== Bacillus subtilis ycsA (Probable tartrate dehydrogenase/decarboxylase) [P42958] ==

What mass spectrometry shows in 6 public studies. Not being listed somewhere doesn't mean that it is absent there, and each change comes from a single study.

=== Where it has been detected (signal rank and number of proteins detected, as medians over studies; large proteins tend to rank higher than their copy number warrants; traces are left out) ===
* cultured cells; rank 860 of 1700 (5 studies, 630 to 980)
* pellicle biofilm; rank 1300 of 2500 (1 study)

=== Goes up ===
* 3% ethanol (60 min) vs untreated [Bacillus subtilis PY79 wild-type cells]: 1.8× (n=3)
* 3% ethanol (60 min) vs untreated, in stressosome deletion strain [Bacillus subtilis PY79 cells with clean deletion of rsbRA-rsbS and all other stressosome components]: 1.5× (n=3)
* 60 min at 54 °C vs before heat shock, ymcA deletion [Bacillus subtilis cultures grown in LB medium at 37 °C]: 2.3× (n=3)
* transition phase vs late exponential phase, wild type [Bacillus subtilis 168 cells grown in LB]: 1.7× (n=4)
* transition phase vs late exponential phase, ymcA deletion [Bacillus subtilis 168 cells grown in LB]: 2.1× (n=4)
* transition phase vs late exponential phase, (p)ppGpp0 mutant [Bacillus subtilis 168 cells grown in LB]: 1.6× (n=4)
* transition phase vs late exponential phase, (p)ppGpp0 ymcA double mutant [Bacillus subtilis 168 cells grown in LB]: 1.6× (n=4)

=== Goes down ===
* ymcA deletion vs (p)ppGpp0 parent, late exponential phase [Bacillus subtilis 168 cells grown in LB]: 2.1× (n=4)